Atn1, Atrophin-1 in Mus musculus

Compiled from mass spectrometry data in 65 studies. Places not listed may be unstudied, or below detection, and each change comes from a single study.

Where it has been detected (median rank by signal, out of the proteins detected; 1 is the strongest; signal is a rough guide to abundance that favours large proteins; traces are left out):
- E0771 cells — rank 1500 of 6000 (1 study)
- Th17 cells — rank 2400 of 6000 (1 study)
- blastocyst — rank 2300 of 5200 (2 studies, 2000 to 2600)
- intestinal crypts — rank 2500 of 4100 (1 study)
- peritoneal mast cells — rank 3100 of 4700 (1 study)
- muscle stem cells — rank 3700 of 6900 (1 study)
- CD8 T cells — rank 3800 of 6700 (2 studies, 3300 to 4300)
- ML-1 cells — rank 3900 of 7000 (1 study)
- retina — rank 3600 of 5800 (3 studies, 1800 to 3800)
- glomerulus — rank 3800 of 6200 (2 studies, 3400 to 4100)
- embryonic stem cells — rank 3800 of 6200 (6 studies, 2300 to 5100)
- NIH-3T3 cells — rank 3800 of 6200 (2 studies, 3700 to 4000)
- mIMCD3 cells — rank 3600 of 5400 (1 study)
- microglia — rank 3800 of 6000 (1 study)
- liver — rank 4600 of 8600 (3 studies, 2300 to 6700)
- primary neurons — rank 5000 of 9200 (1 study)
- C2C12 cells — rank 4500 of 7200 (1 study)
- cerebral cortex — rank 4300 of 6300 (1 study)
- hepatoma cells — rank 5000 of 8600 (1 study)
- podocytes — rank 4700 of 7400 (1 study)
- colon epithelial cells — rank 4500 of 6800 (1 study)
- embryonic fibroblasts — rank 4600 of 6900 (5 studies, 3200 to 5200)
- embryo head — rank 4800 of 7400 (1 study)
- Th2 cells — rank 4800 of 7200 (1 study)
- cortex — rank 4600 of 6700 (1 study)
- ovary — rank 5000 of 7900 (1 study)
- pancreatic cancer cells — rank 4900 of 7100 (1 study)
- lung fibroblasts — rank 4900 of 7100 (1 study)
- lung — rank 5700 of 9100 (2 studies, 5000 to 6400)
- brain — rank 6300 of 9400 (3 studies, 4000 to 6400)

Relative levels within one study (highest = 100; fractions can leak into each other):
- blastocyst 100, morula 88, 8-cell embryo 44, late 2-cell embryo 7, down to late 1-cell embryo 6

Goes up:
- 8-cell embryo vs 4-cell embryo [mouse oocytes and preimplantation embryos]: quantified only in 8-cell (n=3)
- activated vs naive [primary B cells from mouse lymph nodes]: quantified only in Activated control (n=3)
- Acly shRNA knockdown vs control [mouse C3H10T1/2 cells]: 1.6-fold (n=3)
- Usp30 knockout vs wild type, both restimulated with anti-CD3 for 4.5 h [in vitro activated cytotoxic T lymphocytes from mouse, maintained in IL-2]: 1.5-fold (n=4)
- wild-type Citrobacter rodentium infection vs uninfected [intestinal epithelial cells isolated from the colon of mice]: 1.4-fold (n=2)
- Foxn1 overexpression vs GFP control, both in hypoxia [cultured mouse keratinocytes co-cultured with dermal fibroblasts]: 1.8-fold
- morula vs 8-cell embryo [mouse oocytes and preimplantation embryos]: 1.8-fold (n=3)

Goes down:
- FOXO inhibitor vs none, both under mTOR inhibitor for 5 days [single pre-implantation mouse embryos]: 1.7-fold (n=4)
- CD3/CD28 activation for 48 h vs non-stimulated, empty vector [primary CD4+ T cells from mice transduced with an empty vector]: 1.9-fold (n=4)
- 200 nM halofuginone (5 h) vs untreated, in eIF2α S/S cells [mouse embryonic fibroblasts with wild-type eIF2α (S/S)]: 1.4-fold (n=2)
- osmotic stress (sucrose 450 mosm/L, 24 h) vs control medium, both mock transfected [mouse embryonic fibroblast (MEF) cells]: 2.4-fold (n=5)
- osmotic stress (sucrose 450 mosm/L, 24 h) vs control medium, both Bpgm knockdown [mouse embryonic fibroblast (MEF) cells]: 2-fold (n=5)
- 24 h 2D culture of primary hepatocytes vs whole liver [primary hepatocytes isolated from liver of adult male C57BL/6NTac mice and 2D-cultured vs liver of adult male C57BL/6NTac mice]: 2-fold (n=8)

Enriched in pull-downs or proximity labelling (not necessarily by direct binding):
- Twinkle-K320E-APEX2 vs empty vector [APEX2 proximity-labelling streptavidin pull-downs from mouse C2C12 myoblasts]: quantified only in K320E-APEX2 (n=3)
- APEX2-CDK3 proximity labeling vs control AAV [biotin-phenol proximity-labeled streptavidin pull-downs from AAV-infected primary mouse cortical neurons]: 4.3-fold (n=3)

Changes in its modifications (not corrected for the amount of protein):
- S101 phosphorylation (O35126): chronic insulin vs untreated, both insulin-stimulated [mouse 3T3-L1 adipocytes differentiated in culture]: 1.6-fold higher (n=4)
- S101 phosphorylation (O35126): 72 h of epiblast-like cell induction vs untreated [mouse embryonic stem cells (E14TG2a) differentiated towards epiblast-like cells]: 2.9-fold lower (n=4)
- S101 phosphorylation (O35126): etoposide (0.5 µM, 4 h) vs untreated [mouse embryonic stem cells grown in SILAC medium]: 1.8-fold lower (n=2)
- S101 phosphorylation (O35126): 32 °C vs 37 °C, both in 350 mOsm/l medium [quiescent primary lung fibroblasts from mice, grown to confluence in culture]: 1.4-fold higher (n=2)
- S101 phosphorylation (O35126): day 3 vs day 1 after plating, Erk1 R84H [mouse NIH3T3 cell clones stably expressing human Erk1]: 1.9-fold higher (n=3)
- S103 phosphorylation (O35126): JAK2 V617F vs wild-type JAK2, both untreated [mouse Ba/F3 pro-B cells expressing JAK2]: 1.8-fold lower (n=4)
- S103 phosphorylation (O35126): EPO vs untreated, wild-type JAK2 [mouse Ba/F3 pro-B cells expressing JAK2]: 2.1-fold lower (n=4)
- S103 phosphorylation (O35126): ruxolitinib and EPO vs EPO alone, wild-type JAK2 [mouse Ba/F3 pro-B cells expressing JAK2]: 2.1-fold higher (n=4)
- S103 phosphorylation (O35126): MEK inhibitor vs DMSO [mouse Ba/F3 pro-B cells expressing JAK2 V617F]: 1.5-fold higher (n=4)
- S107 phosphorylation (O35126): BCNU and auranofin (2 h) vs untreated, both without insulin [3T3-L1 adipocytes differentiated in culture from fibroblasts]: 3.3-fold lower (n=4)
- S107 phosphorylation (O35126): chronic insulin vs untreated, both insulin-stimulated [mouse 3T3-L1 adipocytes differentiated in culture]: 2.2-fold higher (n=4)
- S107 phosphorylation (O35126): 72 h of epiblast-like cell induction vs untreated [mouse embryonic stem cells (E14TG2a) differentiated towards epiblast-like cells]: 2.8-fold lower (n=4)
- S107 phosphorylation (O35126): etoposide (0.5 µM, 4 h) vs untreated [mouse embryonic stem cells grown in SILAC medium]: 1.9-fold lower (n=2)
- S112 phosphorylation (O35126): chronic insulin vs untreated, both insulin-stimulated [mouse 3T3-L1 adipocytes differentiated in culture]: 1.8-fold higher (n=4)
- S112 phosphorylation (O35126): JAK2 V617F vs wild-type JAK2, both untreated [mouse Ba/F3 pro-B cells expressing JAK2]: quantified only in WT untreated (n=4)
- S112 phosphorylation (O35126): EPO vs untreated, wild-type JAK2 [mouse Ba/F3 pro-B cells expressing JAK2]: quantified only in WT untreated (n=4)
- S118 phosphorylation (O35126): chronic insulin vs untreated, both insulin-stimulated [mouse 3T3-L1 adipocytes differentiated in culture]: 3.2-fold higher (n=4)
- S118 phosphorylation (O35126): 32 °C vs 37 °C, both in 350 mOsm/l medium [quiescent primary lung fibroblasts from mice, grown to confluence in culture]: 1.9-fold higher (n=2)
- S168 phosphorylation (O35126): chronic insulin vs untreated, both insulin-stimulated [mouse 3T3-L1 adipocytes differentiated in culture]: 1.8-fold higher (n=4)
- S34 phosphorylation (O35126): chronic insulin vs untreated, both insulin-stimulated [mouse 3T3-L1 adipocytes differentiated in culture]: 1.7-fold higher (n=4)
- S34 phosphorylation (O35126): JAK2 V617F vs wild-type JAK2, both untreated [mouse Ba/F3 pro-B cells expressing JAK2]: 2.4-fold lower (n=4)
- S34 phosphorylation (O35126): EPO vs untreated, wild-type JAK2 [mouse Ba/F3 pro-B cells expressing JAK2]: 2.1-fold lower (n=4)
- S34 phosphorylation (O35126): TrkC D240A;D242A knock-in vs wild type [cortex of 4-6 week-old mice]: 1.5-fold lower (n=4)
- S617 phosphorylation (O35126): chronic insulin vs untreated, both insulin-stimulated [mouse 3T3-L1 adipocytes differentiated in culture]: 1.7-fold higher (n=4)
- S617 phosphorylation (O35126): 72 h of epiblast-like cell induction vs untreated [mouse embryonic stem cells (E14TG2a) differentiated towards epiblast-like cells]: 2.7-fold lower (n=4)
- S630 phosphorylation (O35126): chronic insulin vs untreated, both insulin-stimulated [mouse 3T3-L1 adipocytes differentiated in culture]: 1.8-fold higher (n=4)
- S630 phosphorylation (O35126): EPO vs untreated, wild-type JAK2 [mouse Ba/F3 pro-B cells expressing JAK2]: quantified only in WT untreated (n=4)
- S646 phosphorylation (O35126): chronic insulin vs untreated, both insulin-stimulated [mouse 3T3-L1 adipocytes differentiated in culture]: 1.8-fold higher (n=4)
- S649 phosphorylation (O35126): ruxolitinib and EPO vs EPO alone, wild-type JAK2 [mouse Ba/F3 pro-B cells expressing JAK2]: 2.1-fold higher (n=4)
- S662 phosphorylation (O35126): chronic insulin vs untreated, both insulin-stimulated [mouse 3T3-L1 adipocytes differentiated in culture]: 1.7-fold higher (n=4)
- S662 phosphorylation (O35126): quizartinib (24 h) vs untreated [mouse Ba/F3 cells expressing FLT3-ITD with the insertion in the juxtamembrane domain]: 1.6-fold higher (n=4)
- S662 phosphorylation (O35126): HBSS starvation (1 h) vs fed DMEM, in ULK1-re-expressing cells [ULK1/ULK2 double knockout mouse embryonic fibroblasts]: 2.2-fold lower (n=5)
- S724 phosphorylation (O35126): chronic insulin vs untreated, both insulin-stimulated [mouse 3T3-L1 adipocytes differentiated in culture]: 1.5-fold higher (n=4)
- S724 phosphorylation (O35126): EPO vs untreated, wild-type JAK2 [mouse Ba/F3 pro-B cells expressing JAK2]: 1.9-fold lower (n=4)
- S724 phosphorylation (O35126): ruxolitinib and EPO vs EPO alone, wild-type JAK2 [mouse Ba/F3 pro-B cells expressing JAK2]: 2-fold higher (n=4)
- S724 phosphorylation (O35126): Ybx1 shRNA knockdown vs non-targeting shRNA [mouse Ba/F3 pro-B cells expressing JAK2 V617F]: 1.7-fold higher (n=4)
- S73 phosphorylation (O35126): insulin (100 nM, 10 min) vs no insulin, in TNF-treated cells [mouse 3T3-L1 adipocytes differentiated in culture]: 5.9-fold lower (n=4)
- S731 phosphorylation (O35126): EPO vs untreated, wild-type JAK2 [mouse Ba/F3 pro-B cells expressing JAK2]: 1.7-fold lower (n=4)
- S731 phosphorylation (O35126): ruxolitinib and EPO vs EPO alone, wild-type JAK2 [mouse Ba/F3 pro-B cells expressing JAK2]: 1.9-fold higher (n=4)
- S731 phosphorylation (O35126): MEK inhibitor vs DMSO [mouse Ba/F3 pro-B cells expressing JAK2 V617F]: 3.2-fold lower (n=4)
- S731 and/or S733 phosphorylation (O35126): chronic insulin vs untreated, both insulin-stimulated [mouse 3T3-L1 adipocytes differentiated in culture]: 1.5-fold higher (n=4)
- S77 phosphorylation (O35126): JAK2 V617F vs wild-type JAK2, both untreated [mouse Ba/F3 pro-B cells expressing JAK2]: 4.4-fold higher (n=4)
- S77 phosphorylation (O35126): etoposide (0.5 µM, 4 h) vs untreated [mouse embryonic stem cells grown in SILAC medium]: 1.6-fold higher (n=2)
- S77 phosphorylation (O35126): day 3 vs day 1 after plating, Erk1 R84H [mouse NIH3T3 cell clones stably expressing human Erk1]: 3.7-fold higher (n=3)
- S79 phosphorylation (O35126): JAK2 V617F vs wild-type JAK2, both untreated [mouse Ba/F3 pro-B cells expressing JAK2]: 4-fold higher (n=4)
- S881 phosphorylation (O35126): EPO vs untreated, wild-type JAK2 [mouse Ba/F3 pro-B cells expressing JAK2]: 4.1-fold higher (n=4)
- S881 phosphorylation (O35126): Ybx1 shRNA knockdown vs non-targeting shRNA [mouse Ba/F3 pro-B cells expressing JAK2 V617F]: 3.4-fold lower (n=4)
- T638 phosphorylation (O35126): chronic insulin vs untreated, both insulin-stimulated [mouse 3T3-L1 adipocytes differentiated in culture]: 1.7-fold higher (n=4)
- T638 and/or S646 phosphorylation (O35126): JAK2 V617F vs wild-type JAK2, both untreated [mouse Ba/F3 pro-B cells expressing JAK2]: 1.7-fold lower (n=4)
- T638 and/or S646 phosphorylation (O35126): ruxolitinib and EPO vs EPO alone, wild-type JAK2 [mouse Ba/F3 pro-B cells expressing JAK2]: 1.6-fold higher (n=4)
- T638 and/or S646 phosphorylation (O35126): 72 h of epiblast-like cell induction vs untreated [mouse embryonic stem cells (E14TG2a) differentiated towards epiblast-like cells]: 2.5-fold lower (n=4)
- T654 phosphorylation (O35126): chronic insulin vs untreated, both insulin-stimulated [mouse 3T3-L1 adipocytes differentiated in culture]: 2-fold higher (n=4)